G3Q0J6 AHNAK nucleoprotein in Gasterosteus aculeatus

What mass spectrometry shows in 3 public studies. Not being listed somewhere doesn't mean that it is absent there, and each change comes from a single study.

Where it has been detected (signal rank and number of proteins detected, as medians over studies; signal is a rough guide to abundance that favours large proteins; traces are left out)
* gill	rank 11 of 1200 (1 study)
* liver	rank 100 of 710 (1 study)
* body cavity fluid (Gasterosteus aculeatus with Schistocephalus solidus)	rank 67 of 180 (1 study)
* body cavity fluid	rank 67 of 150 (1 study)